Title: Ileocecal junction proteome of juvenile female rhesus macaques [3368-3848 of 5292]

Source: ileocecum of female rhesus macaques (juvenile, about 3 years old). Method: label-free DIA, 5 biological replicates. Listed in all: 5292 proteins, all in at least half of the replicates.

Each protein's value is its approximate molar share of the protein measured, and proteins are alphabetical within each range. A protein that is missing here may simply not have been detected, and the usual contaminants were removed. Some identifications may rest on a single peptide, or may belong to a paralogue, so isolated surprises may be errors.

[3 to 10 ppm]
- A0A0H4LFQ9, Immunglobulin light chain variable region
- A0A1D5Q0B6
- A0A1D5Q1H1
- A0A1D5Q2L2
- A0A1D5Q3A6
- A0A1D5Q3Q7
- A0A1D5Q477
- A0A1D5Q4K9
- A0A1D5Q8E6
- A0A1D5Q8X5
- A0A1D5Q950
- A0A1D5QA61
- A0A1D5QA82
- A0A1D5QAC7
- A0A1D5QC93
- A0A1D5QCP1
- A0A1D5QDD6
- A0A1D5QE57
- A0A1D5QF62
- A0A1D5QFZ0
- A0A1D5QGA7
- A0A1D5QGZ9
- A0A1D5QH53
- A0A1D5QJG0
- A0A1D5QKD5
- A0A1D5QKY0
- A0A1D5QL73
- A0A1D5QLS5
- A0A1D5QNM6
- A0A1D5QQ03
- A0A1D5QV93
- A0A1D5QVC7
- A0A1D5QVV4
- A0A1D5QW16
- A0A1D5QXT5, FUN14 domain-containing protein 2
- A0A1D5QZS0
- A0A1D5R066
- A0A1D5R143
- A0A1D5R2V6
- A0A1D5R3Q2
- A0A1D5R5B2
- A0A1D5R7Q3
- A0A1D5R9F9
- A0A1D5R9R3
- A0A1D5RAA7
- A0A1D5RAI8
- A0A1D5RAN7
- A0A1D5RAY5
- A0A1D5RBI2
- A0A1D5REJ5
- A0A1D5RFP2
- A0A1D5RG25
- A0A1D5RGM3
- A0A1D5RJA3
- A0A1D5RK71
- A0A1D5RL12
- A1CF, APOBEC1 complementation factor
- ABCD1, ATP binding cassette subfamily D member 1
- ABI3, ABI gene family member 3
- ABO, ABO, alpha 1-3-N-acetylgalactosaminyltransferase and alpha 1-3-galactosyltransferase
- ACSF3, Malonate--CoA ligase ACSF3, mitochondrial
- ACSL3, long-chain-fatty-acid--CoA ligase
- ADAR, Double-stranded RNA-specific adenosine deaminase
- ADO, 2-aminoethanethiol dioxygenase
- ADSSL1, Adenylosuccinate synthetase isozyme 1
- AGPAT5, 1-acyl-sn-glycerol-3-phosphate acyltransferase epsilon
- AIFM2, Ferroptosis suppressor protein 1
- ALG5, Dolichyl-phosphate beta-glucosyltransferase
- ALPL, Alkaline phosphatase
- AMPD2, AMP deaminase
- AMT, Aminomethyltransferase
- ANKRD13A, Ankyrin repeat domain-containing protein 13A
- APBB1IP, Amyloid beta A4 precursor protein-binding family B member 1-interacting protein
- APCS, Pentraxin family member
- APP, Amyloid-beta A4 protein
- APPL2, DCC-interacting protein 13-beta
- ARFGAP1, ADP-ribosylation factor GTPase-activating protein 1
- ARHGEF37, Rho guanine nucleotide exchange factor 37
- ARHGEF7, Rho guanine nucleotide exchange factor 7
- ARIH1, E3 ubiquitin-protein ligase ARIH1
- ARL15, ADP-ribosylation factor-like protein 15
- ARMCX3, Armadillo repeat-containing X-linked protein 3
- ASPM, Abnormal spindle-like microcephaly-associated protein homolog
- ATP8B1, Phospholipid-transporting ATPase
- ATP9A, Phospholipid-transporting ATPase
- BAIAP2L1, BAR/IMD domain-containing adapter protein 2-like 1
- BAZ1B, Tyrosine-protein kinase BAZ1B
- BCAS3, BCAS3 microtubule associated cell migration factor
- BCL7A, B-cell CLL/lymphoma 7 protein family member A
- BLOC1S2, Biosis of lysosomal organelles complex 1 subunit 2
- BLOC1S3, Biogenesis of lysosome-related organelles complex 1 subunit 3
- BPHL, Biphenyl hydrolase like
- BRD4, Bromodomain containing 4
- C14H11orf98, Integrator complex subunit 5
- C1H1orf21, Chromosome 1 C1orf21 homolog
- C1orf69, Putative transferase CAF17, mitochondrial
- C6, Complement component C6
- CALCOCO2, Calcium-binding and coiled-coil domain-containing protein 2
- CAMK1D, calcium/calmodulin-dependent protein kinase
- CAPS, Calcyphosin
- CCS, Copper chaperone for superoxide dismutase
- CD34, CD34 molecule
- CD82, Tetraspanin
- CDH5, Cadherin 5
- CDK6, cyclin-dependent kinase
- CDKN1B, Cyclin-dependent kinase inhibitor 1B
- CDKN2AIP, CDKN2A interacting protein
- CGN, Cingulin
- CHID1, Chitinase domain-containing protein 1
- CHL1, Neural cell adhesion molecule L1-like protein
- CIAO3, Cytosolic iron-sulfur assembly component 3
- CLDN7, Claudin
- CLIC2, Chloride intracellular channel protein 2
- CLIP1, CAP-Gly domain containing linker protein 1
- CLPTM1L, Lipid scramblase CLPTM1L
- CNNM3, Metal transporter
- CNOT3, CCR4-NOT transcription complex subunit 3
- COL5A3, Collagen type V alpha 3 chain
- COMMD9, COMM domain containing 9
- CP, Ceruloplasmin
- CRBN, Protein cereblon
- CRTAC1, Cartilage acidic protein 1
- CSNK1D, non-specific serine/threonine protein kinase
- CTH, Cystathionine gamma-lyase
- CUL4A, Cullin-4A
- CXADR, CXADR Ig-like cell adhesion molecule
- CYBC1, Essential for reactive oxygen species protein
- CYP20A1, Cytochrome P450 family 20 subfamily A member 1
- CYRIB, CYFIP related Rac1 interactor B
- DAPK1, Death-associated protein kinase 1
- DCAF8, DDB1 and CUL4 associated factor 8
- DCAKD, Dephospho-CoA kinase domain-containing protein
- DCK, Deoxycytidine kinase
- DCTN4, Dynactin subunit 4
- DDX50, ATP-dependent RNA helicase DDX50
- DDX60, RNA helicase
- DENND10, DENN domain containing 10
- DERL2, Derlin
- DFFA, DNA fragmentation factor subunit alpha
- DHX29, ATP-dependent RNA helicase DHX29
- DNAJB5, DnaJ heat shock protein family (Hsp40) member B5
- DNAJC10, DnaJ homolog subfamily C member 10
- DNAJC11, DnaJ heat shock protein family (Hsp40) member C11
- DNMT1, DNA (cytosine-5)-methyltransferase
- DOCK6, Dedicator of cytokinesis 6
- DRG2, Developmentally-regulated GTP-binding protein 2
- DST, Dystonin
- DTD2, D-aminoacyl-tRNA deacylase 2
- DUSP23, Dual specificity protein phosphatase 23
- EGK_00223, Mannan-binding lectin serine protease 2
- EGK_00225, Serine/threonine-protein kinase mTOR
- EGK_00434, Sodium/hydrogen exchanger
- EGK_00555, ADP-ribosylhydrolase ARH3
- EGK_01275, Acyl-coenzyme A thioesterase THEM4
- EGK_02838, Ig-like domain-containing protein
- EGK_02846, Ig-like domain-containing protein
- EGK_03515, Tyrosine--tRNA ligase
- EGK_03648, Letm1 RBD domain-containing protein
- EGK_04344, Acetoacetyl-CoA synthetase
- EGK_05163, General transcription factor 3C polypeptide 2
- EGK_05656, Sulfotransferase
- EGK_06282, Nucleoporin Nup160
- EGK_06790, DUF1907 domain-containing protein
- EGK_06975, Vacuolar protein sorting-associated protein 11 homolog
- EGK_06982, NLR family member X1
- EGK_09247, Exosome complex component RRP43
- EGK_10058, G-protein coupled receptors family 1 profile domain-containing protein
- EGK_10584, Small ribosomal subunit protein uS12m
- EGK_10656, Ig-like domain-containing protein
- EGK_10696, IRG-type G domain-containing protein
- EGK_13027, Synaptic vesicle membrane protein VAT-1-like protein-like protein
- EGK_13448, WD repeat domain phosphoinositide-interacting protein 2
- EGK_13748, Large ribosomal subunit protein bL32m
- EGK_14128, Zinc finger C3HC-type containing 1
- EGK_14743, Anaphylatoxin-like domain-containing protein
- EGK_15403, Golgi-associated PDZ and coiled-coil motif-containing protein
- EGK_16323, Pachytene checkpoint protein 2 homolog
- EGK_16371, OTU deubiquitinase with linear linkage specificity
- EGK_18199, Glia maturation factor beta
- EGK_18277, Nesprin-2
- EGK_18377, Iron-sulfur cluster assembly 2 homolog, mitochondrial
- EGK_18630, Ig-like domain-containing protein
- EGK_18849, Rab11 family-interacting protein 2
- EGK_19405, Nucleolar GTP-binding protein 1
- EGLN1, hypoxia-inducible factor-proline dioxygenase
- EIF2AK2, Interferon-induced, double-stranded RNA-activated protein kinase
- EIF2D, Eukaryotic translation initiation factor 2D
- ELMOD2, ELMO domain containing 2
- EMC7, Endoplasmic reticulum membrane protein complex subunit 7
- EMC8, ER membrane protein complex subunit 8
- EMG1, 18S rRNA (pseudouridine(1248)-N1)-methyltransferase
- EMILIN2, EMILIN-2
- ENTPD2, Ectonucleoside triphosphate diphosphohydrolase 2
- EPB41, Protein 4.1
- EXOSC2, Exosome component 2
- EXOSC4, Exosome complex component RRP41
- F6Q574
- F6QES9
- F6QKR4
- F6R8C7
- F6RJP2
- F6RYI5
- F6S099
- F6SXG0
- F6T381
- F6TB74
- F6TNZ1
- F6UMF9
- F6V332
- F6W1N3
- F6WI08
- F6WIE8
- F6WMM1
- F6XPG7
- F6YRM1
- F7A7F7
- F7ACM0
- F7AQ89
- F7AS16
- F7B9P7
- F7BTC4
- F7CVX8
- F7E1I7
- F7G828
- F7GGT6
- F7GVL8
- F7GX31
- F7GYP6
- F7H0J5
- F7H4K6
- F7HRB8
- F7HUF4
- FGL2, Fibroleukin
- FIP1L1, receptor protein-tyrosine kinase
- FMNL1, Formin like 1
- FOCAD, Focadhesin
- FRYL, FRY like transcription coactivator
- FTO, Alpha-ketoglutarate-dependent dioxygenase FTO
- G3BP2, Ras GTPase-activating protein-binding protein 2
- G7NA81
- G7NA88
- GABARAPL2, Gamma-aminobutyric acid receptor-associated protein-like 2
- GALNT12, Polypeptide N-acetylgalactosaminyltransferase
- GALNT7, Polypeptide N-acetylgalactosaminyltransferase
- GAPVD1, GTPase-activating protein and VPS9 domain-containing protein 1
- GBF1, Golgi-specific brefeldin A-resistance guanine nucleotide exchange factor 1
- GDPD3, Lysophospholipase D GDPD3
- GLUL, Glutamine synthetase
- GNPNAT1, Glucosamine 6-phosphate N-acetyltransferase
- GOLIM4, Golgi integral membrane protein 4
- GOLPH3L, Golgi phosphoprotein 3-like
- GPSM3, G protein signaling modulator 3
- GSDMD, Gasdermin D
- GSKIP, GSK3B interacting protein
- GTF2A1, Ral transcription factor IIA subunit 1
- GTF2A2, Transcription initiation factor IIA subunit 2
- GTF2B, Transcription initiation factor IIB
- GTF2F1, Transcription initiation factor IIF subunit alpha
- GUF1, GTP binding elongation factor GUF1
- GUK1, Guanylate kinase
- GYS2, Glycogen [starch] synthase
- H9FN79
- HAUS6, HAUS augmin like complex subunit 6
- HDHD5, Haloacid dehalogenase-like hydrolase domain-containing 5
- HIP1, Huntingtin-interacting protein 1
- HIP1R, Huntingtin-interacting protein 1-related protein
- HS1BP3, HCLS1-binding protein 3
- HSBP1, Heat shock factor-binding protein 1
- INSR, Tyrosine-protein kinase receptor
- IRF4, Interferon regulatory factor 4
- ISCU, Iron-sulfur cluster assembly enzyme ISCU
- ITGA2, Integrin alpha-2
- ITGAM, Integrin subunit alpha M
- ITGAX, Integrin subunit alpha X
- ITM2C, Integral membrane protein 2
- KLKB1, Plasma kallikrein
- KYAT3, Kynurenine--oxoglutarate transaminase 3
- L2HGDH, L-2-hydroxyglutarate dehydrogenase, mitochondrial
- LACTB2, Endoribonuclease LACTB2
- LARP4B, La ribonucleoprotein 4B
- LARS2, leucine--tRNA ligase
- LIMD1, LIM domain-containing protein 1
- LOC712324, COMM domain containing 4
- LOC713027, Alpha-amylase
- LOC714689, Nuclear factor NF-kappa-B p100 subunit
- LYN, Tyrosine-protein kinase
- MACF1, Microtubule actin crosslinking factor 1
- MAP4, Microtubule-associated protein
- MFAP1, Microfibril associated protein 1
- MFN1, Mitofusin 1
- MFSD10, Major facilitator superfamily domain-containing protein 10
- MKI67, Marker of proliferation Ki-67
- MMS19, MMS19 nucleotide excision repair protein
- MRPS31, Small ribosomal subunit protein mS31
- MRPS33, Small ribosomal subunit protein mS33
- MYBBP1A, MYB binding protein 1a
- MYD88, Myeloid differentiation primary response protein MyD88
- MYO1A, Unconventional myosin-Ia
- MYO1G, Myosin-Ig
- MYO5B, Unconventional myosin-Vb
- NADSYN1, Glutamine-dependent NAD(+) synthetase
- NAPG, Gamma-soluble NSF attachment protein
- NBEAL2, Neurobeachin-like protein 2
- NCAPG, Non-SMC condensin I complex subunit G
- NCEH1, Neutral cholesterol ester hydrolase 1
- NCF1, Neutrophil cytosolic factor 1
- NCKAP1L, NCK associated protein 1 like
- ND1, NADH-ubiquinone oxidoreductase chain 1
- NEGR1, Neuronal growth regulator 1
- NEO1, Neogenin
- NFIB, Nuclear factor 1
- NFIX, Nuclear factor 1
- NGLY1, Peptide-N(4)-(N-acetyl-beta-glucosaminyl)asparagine amidase
- NME7, NME/NM23 family member 7
- NOB1, RNA-binding protein NOB1
- NPC1, NPC intracellular cholesterol transporter 1
- NPNT, Nephronectin
- NSUN2, tRNA (cytosine(34)-C(5))-methyltransferase
- NT5C, 5'(3')-deoxyribonucleotidase, cytosolic type
- NT5DC3, 5'-nucleotidase domain containing 3
- NUB1, NEDD8 ultimate buster 1
- NUDT9, ADP-ribose pyrophosphatase, mitochondrial
- NUP153, Nuclear pore complex protein Nup153
- NUP214, Nuclear pore complex protein Nup214
- NUP62, Nuclear pore glycoprotein p62
- OAS2, 2'-5' oligoadenylate synthase
- OCRL, Inositol polyphosphate 5-phosphatase OCRL
- OGA, Protein O-GlcNAcase
- OXSM, 3-oxoacyl-[acyl-carrier-protein] synthase, mitochondrial
- P2RX4, P2X purinoceptor
- PARS2, Probable proline--tRNA ligase, mitochondrial
- PCDH1, Protocadherin 1
- PDE3A, Phosphodiesterase
- PDE5A, Phosphodiesterase
- PELP1, Proline, glutamate and leucine rich protein 1
- PEX11B, Peroxisomal biosis factor 11 beta
- PFKFB2, 6-phosphofructo-2-kinase/fructose-2,6-bisphosphatase 2
- PGAP1, GPI inositol-deacylase
- PHGDH, D-3-phosphoglycerate dehydrogenase
- PICALM, Phosphatidylinositol-binding clathrin assembly protein
- PIP4K2A, Phosphatidylinositol 5-phosphate 4-kinase type-2 alpha
- PLCG1, 1-phosphatidylinositol 4,5-bisphosphate phosphodiesterase gamma
- PLCH1, Phosphoinositide phospholipase C
- PLIN1, Perilipin
- PLRG1, Pleiotropic regulator 1
- PODXL, Podocalyxin
- POGLUT1, Protein O-glucosyltransferase 1
- POLR2C, DNA-directed RNA polymerase II subunit RPB3
- PON2, Paraoxonase
- PPIC, Peptidyl-prolyl cis-trans isomerase
- PPP2R5A, Serine/threonine-protein phosphatase 2A 56 kDa regulatory subunit
- PPP2R5E, Serine/threonine-protein phosphatase 2A 56 kDa regulatory subunit
- PRKCB, Protein kinase C
- PRKG1, cGMP-dependent protein kinase
- PRPS1, Ribose-phosphate pyrophosphokinase 1
- PRXL2B, Prostamide/prostaglandin F synthase
- RAB34, Ras-related protein Rab-34
- RAB3GAP1, Rab3 GTPase-activating protein catalytic subunit
- RAD21, RAD21 cohesin complex component
- RAE1, Rae1 protein homolog
- RAF1, RAF proto-oncogene serine/threonine-protein kinase
- RANBP3, Ran-binding protein 3
- RANGAP1, Ran GTPase-activating protein 1
- RAP1GAP, RAP1 GTPase activating protein
- RBM15, RNA-binding protein 15
- RBM19, RNA binding motif protein 19
- RBM22, Pre-mRNA-splicing factor RBM22
- RBM26, RNA-binding protein 26
- RBPJ, Recombining binding protein suppressor of hairless
- RCOR1, REST corepressor 1
- RFC3, Replication factor C subunit 3
- RHEB, GTP-binding protein Rheb
- RHOT2, Mitochondrial Rho GTPase
- RIC8A, Synembryn
- RIPK3, Receptor-interacting serine/threonine-protein kinase 3
- RNF114, E3 ubiquitin-protein ligase RNF114
- RNF20, E3 ubiquitin protein ligase
- RNF213, E3 ubiquitin-protein ligase RNF213
- RRS1, Ribosome biogenesis regulatory protein
- RUFY1, RUN and FYVE domain-containing protein 1
- RWDD4, RWD domain containing 4
- SAP30BP, SAP30 binding protein
- SARS2, Serine--tRNA ligase, mitochondrial
- SCAMP1, Secretory carrier-associated membrane protein
- SCYL1, N-terminal kinase-like protein
- SDCBP, Syndecan binding protein
- SDR39U1, Epimerase family protein SDR39U1
- SEH1L, Nucleoporin SEH1
- SELENOF, Selenoprotein F
- SERPINA6, Corticosteroid-binding globulin
- SFXN4, Sideroflexin-4
- SH3GLB2, Endophilin-B2
- SIAE, Sialate O-acetylesterase
- SIN3A, Paired amphipathic helix protein Sin3a
- SIRT5, NAD-dependent protein deacylase sirtuin-5, mitochondrial
- SLAIN2, SLAIN motif family member 2
- SLC12A4, Solute carrier family 12 member 4
- SLC17A5, Sialin
- SLC26A2, Sulfate transporter
- SLFN5, Schlafen family member 5
- SLTM, SAFB-like transcription modulator
- SMAD4, Mothers against decapentaplegic homolog
- SMC2, Structural maintenance of chromosomes protein 2
- SNAPIN, SNARE-associated protein Snapin
- SNX17, Sorting nexin-17
- SNX18, Sorting nexin 18
- SON, SON DNA and RNA binding protein
- SORL1, Sortilin-related receptor
- SPG21, Maspardin
- SRPRA, Signal recognition particle receptor subunit alpha
- ST6GALNAC1, alpha-N-acetylgalactosaminide alpha-2,6-sialyltransferase
- STAM, Signal transducing adapter molecule 1
- STAP2, Signal-transducing adaptor protein 2
- STARD5, StAR related lipid transfer domain containing 5
- STAT6, Signal transducer and activator of transcription
- STK38, non-specific serine/threonine protein kinase
- STK38L, non-specific serine/threonine protein kinase
- STK4, Serine/threonine-protein kinase 4
- STON1, Stonin-1
- STRN, Striatin
- STRN4, Striatin-4
- STX16, Aminopeptidase like 1
- STXBP3, Syntaxin-binding protein 3
- SULT1A3, Sulfotransferase
- SYMPK, Symplekin
- SYNGR1, Synaptogyrin 1
- TACC2, Transforming acidic coiled-coil containing protein 2
- TANGO2, Transport and golgi organization 2 homolog
- TAP2, Antigen peptide transporter 2
- TBC1D10B, Septin-1
- TBC1D17, TBC1 domain family member 17
- TBC1D9B, TBC1 domain family member 9B
- TBCK, TBC1 domain containing kinase
- TENT2, polynucleotide adenylyltransferase
- TEP1, Telomerase protein component 1
- THG1L, tRNA(His) guanylyltransferase
- THOC6, THO complex subunit 6
- THSD4, Thrombospondin type-1 domain-containing protein 4
- THTPA, Thiamine-triphosphatase
- THUMPD1, THUMP domain-containing protein 1
- TLE2, TLE family member 2, transcriptional corepressor
- TMEM214, Transmembrane protein 214 isoform 1
- TMEM65, Transmembrane protein 65
- TMX2, Thioredoxin-related transmembrane protein 2
- TNFAIP2, Tumor necrosis factor alpha-induced protein 2
- TNPO3, Transportin-3
- TNS2, Tensin-2
- TOMM5, Mitochondrial import receptor subunit TOM5 homolog isoform 1
- TRADD, Tumor necrosis factor receptor type 1-associated DEATH domain protein
- TRAPPC8, Trafficking protein particle complex subunit 8
- TRIM56, E3 ubiquitin-protein ligase TRIM56
- TRIO, non-specific serine/threonine protein kinase
- TRIP12, E3 ubiquitin-protein ligase
- TSPAN14, Tetraspanin
- TSPAN15, Tetraspanin
- TSSC4, U5 small nuclear ribonucleoprotein TSSC4
- TTBK2, Tau tubulin kinase 2
- TUBB4A, Tubulin beta chain
- TXNDC9, Thioredoxin domain-containing protein 9
- UAP1, UDP-N-acetylhexosamine pyrophosphorylase
- UPF2, UPF2 regulator of nonsense mediated mRNA decay
- USP15, Ubiquitin carboxyl-terminal hydrolase
- VPS16, Vacuolar protein sorting-associated protein 16 homolog
- VPS18, Vacuolar protein sorting-associated protein 18 homolog
- VPS28, Vacuolar protein sorting-associated protein 28 homolog
- VPS35L, VPS35 endosomal protein-sorting factor-like
- VPS39, VPS39 subunit of HOPS complex
- VPS51, Vacuolar protein sorting-associated protein 51 homolog
- VPS8, Vacuolar protein sorting-associated protein 8 homolog
- VTI1B, Vesicle transport through interaction with t-SNAREs 1B
- WASH1, WAS protein family homolog 1
- WASHC4, WASH complex subunit 4
- WDR48, WD repeat-containing protein 48
- WDR5, WD repeat domain 5
- XPO7, Exportin-7
- YIPF3, Protein YIPF3
- YIPF4, Protein YIPF
- YME1L1, ATP-dependent zinc metalloprotease YME1L1
- ZC3H11A, Zinc finger CCCH domain-containing protein 11A
- ZC3HAV1, Zinc finger CCCH-type antiviral protein 1 isoform 1
- ZPR1, Zinc finger protein ZPR1